== LPCAT1, Lysophosphatidylcholine acyltransferase 1 in Homo sapiens (entries 1 to 268 of 806) ==

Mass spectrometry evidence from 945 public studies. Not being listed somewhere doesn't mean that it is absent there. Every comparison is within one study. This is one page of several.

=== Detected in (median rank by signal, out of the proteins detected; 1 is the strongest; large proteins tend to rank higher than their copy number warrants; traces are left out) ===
- LS174T cells — no. 440 of 6000 (1 study)
- HCC827 cells — no. 390 of 4500 (2 studies, 210 to 570)
- H441 cells — no. 520 of 7600 (3 studies, 210 to 600)
- jejunal enteroids — no. 580 of 6700 (1 study)
- SK-BR-3 cells — no. 520 of 5600 (3 studies, 240 to 590)
- epithelial cells — no. 380 of 2900 (1 study)
- MCF7 and T47D cells — no. 630 of 7400 (1 study)
- OV231 cells — no. 680 of 7200 (1 study)
- TT cells — no. 750 of 8100 (1 study)
- SU.86.86 cells — no. 800 of 7900 (1 study)
- cultured breast cell line — no. 840 of 6900 (1 study)
- 2-cell embryo — no. 780 of 6100 (1 study)
- iPSC-derived endothelial cells — no. 840 of 6700 (1 study)
- OE33 cells — no. 770 of 5500 (1 study)
- NCI-H660 cells — no. 1000 of 9500 (1 study)
- lung alveoli — no. 450 of 1700 (1 study)
- Flp-In T-REx 293 cells — no. 1000 of 8300 (1 study)
- BT12 cells — no. 550 of 2400 (1 study)
- intestinal epithelial cell monolayers — no. 840 of 5500 (1 study)
- PEO1 cells — no. 910 of 6300 (1 study)
- HEK293A cells — no. 770 of 4400 (1 study)
- HUVEC-CS cells — no. 920 of 5900 (1 study)
- SEM cells — no. 1100 of 8100 (1 study)
- N/TERT-1 keratinocytes — no. 1000 of 6900 (1 study)
- MKN45 cells — no. 600 of 2400 (1 study)
- enteroids — no. 970 of 6300 (1 study)
- QBI-293 cells — no. 1000 of 7000 (1 study)
- induced pluripotent stem cells — no. 1100 of 7200 (19 studies, middle half 840 to 1400)
- retina — no. 870 of 4100 (2 studies, 820 to 930)
- PSN1 cells — no. 1300 of 8900 (1 study)
- HD-MB03 cells — no. 910 of 4300 (2 studies, 670 to 1200)
- LX-2 cells — no. 1200 of 7300 (2 studies, 1100 to 1300)
- pancreatic cancer cells — no. 1200 of 7000 (2 studies, 720 to 1600)
- ABC-1 cells — no. 820 of 3300 (1 study)
- NCI-H1975 cells — no. 1100 of 5500 (2 studies, 660 to 1500)
- MDA-MB-231-LM2 cells — no. 1100 of 5600 (1 study)
- NCI-H1568 cells — no. 1200 of 7200 (1 study)
- germinal vesicle oocytes — no. 1200 of 6000 (1 study)
- HBLAK cells — no. 740 of 2400 (1 study)
- iPS cells — no. 880 of 3400 (5 studies, 690 to 2500)
- differentiated neural progenitor cells — no. 1200 of 5900 (1 study)
- metastatic tumor — no. 700 of 2100 (1 study)
- MO3.13 cells — no. 760 of 2400 (2 studies, 570 to 950)
- valve interstitial cells — no. 1400 of 7600 (1 study)
- iPSC-derived cardiac cells — no. 1300 of 6800 (1 study)
- proximal tubular epithelial cells — no. 1300 of 6400 (1 study)
- T2 cells — no. 1100 of 4700 (1 study)
- neural stem cells — no. 1500 of 8400 (2 studies, 970 to 1900)
- iPSC-derived neurons — no. 1300 of 6800 (6 studies, 740 to 2100)
- telencephalic organoids — no. 1200 of 5900 (1 study)
- ventricular zone — no. 840 of 2600 (1 study)
- MCF7 cells — no. 1100 of 4600 (29 studies, middle half 910 to 1600)
- embryonic stem cells — no. 1400 of 7100 (6 studies, 670 to 2300)
- iPSC-derived neuronal cells — no. 1500 of 7600 (1 study)
- hepatic stellate cells — no. 1400 of 6400 (1 study)
- OECM-1 cells — no. 1400 of 6700 (1 study)
- BT-474 cells — no. 1300 of 6100 (3 studies, 380 to 3500)
- OCI cells — no. 920 of 2900 (1 study)
- cultured cancer cells — no. 1600 of 8300 (1 study)
- BT-20 cells — no. 1300 of 6000 (2 studies, 1300 to 1400)
- iPSC-derived dopaminergic neurons — no. 1600 of 8800 (1 study)
- iPSC-derived cardiomyocyte differentiation culture — no. 1200 of 4400 (1 study)
- GP2d cells — no. 1400 of 6200 (1 study)
- KYSE-270 cells — no. 1600 of 8300 (1 study)
- HAP1 cells — no. 1500 of 7100 (11 studies, middle half 1100 to 1900)
- COR-L24 cells — no. 1700 of 8500 (1 study)
- medulloblastoma tumor — no. 1700 of 8300 (1 study)
- GSC456 glioblastoma stem cells — no. 1500 of 7000 (1 study)
- Merkel cell carcinoma xenograft tumor (Homo sapiens with Mus musculus) — no. 1900 of 11000 (1 study)
- iPSC-derived midbrain progenitor cells — no. 1500 of 6700 (1 study)
- lung — no. 1100 of 3400 (9 studies, middle half 970 to 1300)
- HFFF2 cells (Homo sapiens with Human betaherpesvirus 5) — no. 1500 of 6800 (1 study)
- iPSC-derived astrocytes (Homo sapiens with JC polyomavirus) — no. 1600 of 7600 (1 study)
- H1975 cells — no. 1000 of 3000 (1 study)
- liver sinusoidal endothelial cells — no. 1600 of 6800 (1 study)
- OCI-AML3 cells — no. 1300 of 4300 (3 studies, 940 to 1400)
- PeTa cells — no. 1200 of 3700 (1 study)
- LM3 cells — no. 1400 of 5300 (1 study)
- A549 cells (Homo sapiens with Influenza B virus) — no. 1400 of 5300 (1 study)
- DU145 cells — no. 1500 of 6200 (2 studies, 1500 to 1600)
- PC-3 and PC-3M cells — no. 1000 of 2600 (1 study)
- epithelium overlying fibroblastic foci — no. 980 of 2500 (1 study)
- NT2-D1 cells — no. 1400 of 4800 (1 study)
- PC-3 cells — no. 1500 of 5800 (10 studies, middle half 890 to 2000)
- SCaBER cells — no. 1500 of 5400 (1 study)
- HPAC cells — no. 1600 of 6100 (1 study)
- NCI-H2030 cells — no. 1500 of 5600 (2 studies, 990 to 2000)
- Mast97 cells — no. 1900 of 8700 (1 study)
- retinal pigment epithelium — no. 1700 of 7100 (1 study)
- SW1710 cells — no. 1000 of 2500 (1 study)
- DKFZ-BT66 cells — no. 1500 of 5700 (1 study)
- RKO cells — no. 1500 of 5600 (8 studies, middle half 1300 to 1700)
- WaGa cells (Homo sapiens with Merkel cell polyomavirus) — no. 1300 of 4200 (1 study)
- glioblastoma cells — no. 1700 of 6400 (5 studies, 850 to 2400)
- H1944 cells — no. 1100 of 2700 (1 study)
- lung tumor — no. 1400 of 4700 (5 studies, 820 to 2100)
- THP-1 cells (Homo sapiens with Semliki Forest virus) — no. 1500 of 4900 (1 study)
- LUHMES cells — no. 1400 of 4700 (2 studies, 1300 to 1500)
- low-grade serous ovarian cancer cells — no. 1200 of 3400 (1 study)
- medulloblastoma — no. 1800 of 7700 (2 studies, 1600 to 2000)
- CD4+ T cells — no. 1800 of 7700 (2 studies, 1800 to 1900)
- VM-Cub-1 cells — no. 1000 of 2400 (1 study)
- D283 Med cells — no. 2100 of 9600 (1 study)
- MKN cells — no. 1000 of 2200 (1 study)
- intracellular in epithelial cells (Pseudomonas aeruginosa with Homo sapiens) — no. 1400 of 4200 (1 study)
- cervical squamous cell carcinoma cells — no. 1700 of 6300 (1 study)
- organotypic epidermis — no. 1800 of 6700 (1 study)
- JJN-3 cells — no. 2000 of 8400 (1 study)
- cholangiocytes — no. 1900 of 7500 (1 study)
- HMy2.C1R cells — no. 1900 of 7700 (1 study)
- LS180 cells — no. 2300 of 11000 (1 study)
- CuFi-5 cells — no. 1300 of 3700 (1 study)
- HEK293T cells (Homo sapiens with Severe acute respiratory syndrome coronavirus 2) — no. 1600 of 5200 (1 study)
- SCC-25 cells — no. 1300 of 3300 (1 study)
- ME-1 cells — no. 1700 of 5800 (1 study)
- MFM223 and MDA-MB-231 cells — no. 1800 of 6900 (1 study)
- RCC4 cells — no. 1800 of 6300 (1 study)
- neural progenitor cells — no. 1800 of 6500 (4 studies, 960 to 2600)
- KCNR cells — no. 2100 of 8700 (1 study)
- UPMM3 cells — no. 1300 of 3200 (1 study)
- glioma stem cells — no. 1900 of 7000 (3 studies, 1800 to 5300)
- EGI-1 cells — no. 1700 of 5800 (1 study)
- SUM159PT cells — no. 1800 of 6000 (4 studies, 1100 to 3000)
- MKL-1 cells (Homo sapiens with Merkel cell polyomavirus) — no. 1400 of 3900 (1 study)
- LNCaP cells — no. 1800 of 6100 (6 studies, 1200 to 3100)
- CD4+ CAR-T cells — no. 1600 of 5100 (1 study)
- A549 cells (Homo sapiens with Human adenovirus C serotype 5) — no. 1700 of 5600 (1 study)
- Tig120 fibroblasts — no. 1300 of 3500 (1 study)
- iPSC-derived neural cells — no. 2100 of 8300 (1 study)
- hepatic progenitor cells — no. 1300 of 3400 (1 study)
- thrombus — no. 1100 of 2300 (1 study)
- BT-549 cells — no. 2000 of 7000 (3 studies, 1900 to 3200)
- SiHa cells (Homo sapiens with Human papillomavirus type 16) — no. 1500 of 3900 (1 study)
- dermal microvascular endothelial cells — no. 1900 of 6700 (2 studies, 880 to 3000)
- Patu-T cells — no. 1200 of 2800 (1 study)
- Kasumi-1 cells — no. 1700 of 5200 (2 studies, 1500 to 1900)
- Ishikawa cells — no. 1700 of 5400 (2 studies, 1100 to 2400)
- oocytes — no. 1000 of 1900 (1 study)
- A-498 cells — no. 2000 of 7400 (1 study)
- LM2 cells — no. 2000 of 7400 (1 study)
- induced neurons — no. 1800 of 5900 (5 studies, 1100 to 2500)
- RS4;11 cells — no. 1800 of 5800 (1 study)
- A549-hACE2 cells (Homo sapiens with Severe acute respiratory syndrome coronavirus 2) — no. 2000 of 6700 (1 study)
- pluripotent stem cells — no. 1800 of 5600 (1 study)
- neurons — no. 1800 of 5800 (1 study)
- KM12C cells — no. 2000 of 6800 (1 study)
- cerebral organoids — no. 1900 of 6100 (7 studies, 1200 to 3000)
- hepatocyte-like cells — no. 1400 of 3300 (1 study)
- 2102Ep cells — no. 1400 of 3200 (1 study)
- NCI-H929 cells — no. 2300 of 8500 (1 study)
- amniotic fluid cells — no. 1300 of 2700 (1 study)
- double-positive cells — no. 1900 of 5800 (1 study)
- MDA-MB-435 cells — no. 1100 of 2000 (1 study)
- ovarian clear cell carcinoma cells — no. 1900 of 6100 (1 study)
- KG-1 cells — no. 1900 of 6000 (1 study)
- EBC-1 cells — no. 1700 of 5000 (2 studies, 1700 to 1800)
- SD-1 cells — no. 1900 of 5700 (1 study)
- A549-hACE2 cells — no. 2000 of 6700 (1 study)
- granulosa cells — no. 1800 of 5200 (2 studies, 1500 to 2100)
- temporal lobe — no. 1500 of 3800 (1 study)
- PL-21 cells — no. 1900 of 5700 (1 study)
- ChiPS4 cells — no. 1500 of 3900 (1 study)
- prostate cancer cells — no. 2300 of 8400 (2 studies, 1500 to 3100)
- HT-1080 cells — no. 2000 of 6600 (4 studies, 1600 to 2600)
- PLB-985 cells — no. 1900 of 5900 (1 study)
- monocyte-derived mature dendritic cells (Homo sapiens with Human alphaherpesvirus 1) — no. 1600 of 3900 (1 study)
- mesangial cells — no. 2100 of 6800 (1 study)
- AML cells — no. 2000 of 6000 (3 studies, 1200 to 2500)
- HL-60 cells — no. 1900 of 5500 (4 studies, 1200 to 2600)
- MM6 cells — no. 2000 of 5900 (1 study)
- 143B cells — no. 1700 of 4500 (1 study)
- UMRC-2 cells — no. 1300 of 2400 (1 study)
- stem cell-derived cerebral organoids — no. 1900 of 5600 (1 study)
- SF188 cells — no. 1300 of 2800 (1 study)
- aortic endothelial cells — no. 2000 of 6100 (2 studies, 1600 to 2400)
- HEK293 cells — no. 2000 of 6000 (44 studies, middle half 1600 to 2400)
- astrocytes (Homo sapiens with Human immunodeficiency virus 1 with Severe acute respiratory syndrome coronavirus 2) — no. 1900 of 5600 (1 study)
- H1299 cells — no. 2200 of 7300 (3 studies, 1600 to 2600)
- gastric cancer cell lines — no. 2200 of 7500 (1 study)
- teratoma — no. 1500 of 3400 (1 study)
- trophectoderm-like cells — no. 2400 of 8600 (1 study)
- mature monocyte-derived dendritic cells — no. 1600 of 3800 (1 study)
- AML blasts — no. 2000 of 5800 (2 studies, 1400 to 2600)
- RPMI-8226 cells — no. 2100 of 6200 (2 studies, 1500 to 2600)
- CD8+ CAR-T cells — no. 2100 of 6400 (1 study)
- U1 cells (Homo sapiens with Human immunodeficiency virus 1) — no. 2100 of 6400 (1 study)
- GAMG cells — no. 2200 of 7000 (2 studies, 1900 to 2500)
- monocytes (Homo sapiens with Zika virus) — no. 1400 of 2800 (1 study)
- SK-HEP-1 cells — no. 1600 of 3600 (1 study)
- SNU-C5 cells (Homo sapiens with Escherichia coli) — no. 2600 of 9100 (1 study)
- OCI-AML2 cells — no. 1900 of 5200 (2 studies, 1900 to 2000)
- lung adenocarcinoma cells — no. 2300 of 7100 (2 studies, 2100 to 2500)
- tumor pericytes — no. 2000 of 5600 (1 study)
- iPSC-derived cortical neurons — no. 2000 of 5500 (2 studies, 1700 to 2300)
- limbal epithelial stem cells — no. 1700 of 4100 (1 study)
- astrocytes (Homo sapiens with Severe acute respiratory syndrome coronavirus 2) — no. 2000 of 5600 (1 study)
- BxPC-3 cells — no. 1600 of 3400 (2 studies)
- embryoid bodies — no. 2300 of 7200 (1 study)
- SKM-1 cells — no. 2100 of 6000 (1 study)
- mobilized peripheral blood CD34+ cells — no. 2500 of 8300 (1 study)
- HCT-15 cells — no. 2000 of 5400 (1 study)
- prefrontal cortex — no. 2500 of 8500 (1 study)
- NB4 cells — no. 2100 of 6000 (1 study)
- U-87 MG cells — no. 2500 of 7900 (2 studies, 1800 to 3100)
- 1411H cells — no. 1300 of 2100 (1 study)
- UPMM2 cells — no. 1500 of 3000 (1 study)
- SNU-C5 cells — no. 2500 of 8000 (1 study)
- MDA-MB-231 cells — no. 1900 of 4800 (30 studies, middle half 1600 to 3000)
- BE(2)-C cells — no. 2100 of 5400 (2 studies, 1800 to 2300)
- RH36 cells — no. 1800 of 4300 (1 study)
- frontal lobe — no. 1500 of 3000 (1 study)
- A431 cells — no. 2500 of 7900 (3 studies, 2300 to 2700)
- THP-1 macrophages (Homo sapiens with Vaccinia virus) — no. 2400 of 7200 (1 study)
- blood outgrowth endothelial cells — no. 2600 of 8300 (1 study)
- cortical plate — no. 1400 of 2600 (1 study)
- T-REx-293 cells — no. 2400 of 7100 (2 studies, 1800 to 3000)
- OPM-2 cells — no. 2500 of 8100 (1 study)
- lymphoblastoid cells — no. 1700 of 3600 (2 studies, 1400 to 2000)
- MAST109 cells — no. 2600 of 8700 (1 study)
- RPE1 cells — no. 2000 of 5100 (2 studies, 1300 to 2700)
- OVCAR-3 cells — no. 2600 of 8700 (2 studies, 1900 to 3400)
- A673 cells — no. 2200 of 5900 (2 studies, 1500 to 2900)
- cancer cell lines — no. 2400 of 6900 (2 studies, 1800 to 3000)
- cardiac endothelial cells — no. 2600 of 8400 (1 study)
- Ewing sarcoma xenograft tumors (Homo sapiens with Mus musculus) — no. 2100 of 5600 (1 study)
- iPSC-derived cardiomyocytes — no. 2300 of 6400 (4 studies, 1000 to 3600)
- SK-MEL-147 cells — no. 2600 of 8000 (1 study)
- CaOV3 cells — no. 2000 of 5000 (1 study)
- leukemic stem/progenitor cells — no. 2500 of 7800 (1 study)
- iPSC-derived macrophages — no. 2300 of 6400 (2 studies, 1400 to 3200)
- dermal fibroblasts — no. 2200 of 5800 (7 studies, 1500 to 4000)
- LGG275 astrocytoma cells — no. 2100 of 5300 (1 study)
- cerebellum — no. 1800 of 3900 (1 study)
- OV81.2 cells — no. 2500 of 7200 (1 study)
- RT-112 cells — no. 1500 of 2600 (1 study)
- 92-1 cells — no. 1600 of 2900 (1 study)
- brain — no. 2200 of 5700 (2 studies, 2100 to 2300)
- blastocyst — no. 2200 of 5800 (1 study)
- T47D cells — no. 2000 of 4700 (6 studies, 1700 to 2100)
- glioblastoma stem cells — no. 1400 of 2500 (1 study)
- HCCLM3 cells — no. 2200 of 5800 (1 study)
- hippocampal graft (Homo sapiens with Mus musculus) — no. 2600 of 7600 (1 study)
- kidney endothelial cells — no. 2700 of 8500 (1 study)
- HCT116 cells — no. 2200 of 5600 (28 studies, middle half 1900 to 2600)
- MDA-MB-468 cells — no. 2400 of 6700 (3 studies, 1900 to 3000)
- H4 neuroglioma cells — no. 1700 of 3500 (1 study)
- SW620 cells — no. 2400 of 6700 (4 studies, 1300 to 2700)
- MCF10A cells — no. 2400 of 6800 (6 studies, 1900 to 3800)
- midbrain organoids — no. 2000 of 4400 (2 studies, 1400 to 2500)
- HPAF-II cells — no. 2100 of 4900 (1 study)
- astrocytes — no. 2000 of 4800 (2 studies, 2000 to 2100)
- HCC1937 cells — no. 1900 of 4100 (1 study)
- umbilical vein endothelial cells — no. 2300 of 5900 (3 studies, 2200 to 2600)
- bladder cancer cell lines — no. 2100 of 4900 (1 study)
- brain microvascular endothelial cells — no. 2100 of 4900 (5 studies, 1400 to 2500)
- SK-MEL-28 cells — no. 3100 of 11000 (1 study)
- glioblastoma primary cells — no. 1700 of 3200 (1 study)
- RD cells — no. 2600 of 7700 (2 studies, 2200 to 3100)
- BeWo b30 cells — no. 1900 of 4000 (1 study)
- A549 cells (Homo sapiens with Influenza A virus) — no. 2500 of 7100 (4 studies, 2200 to 3800)
- Mono-Mac-6 cells — no. 2300 of 6000 (1 study)
- cortical organoids — no. 2100 of 4900 (4 studies, 1000 to 2600)
- hTERT-BJ-5ta fibroblasts — no. 1500 of 2300 (1 study)
- peripheral blood AML blasts — no. 2300 of 5500 (1 study)
- THP-1 cells — no. 2200 of 5100 (15 studies, middle half 1700 to 2500)
- blood neutrophils — no. 1900 of 4000 (7 studies, 1100 to 2200)
- breast tumor — no. 2300 of 5700 (2 studies)
- patient-derived tumoroids — no. 2500 of 6600 (1 study)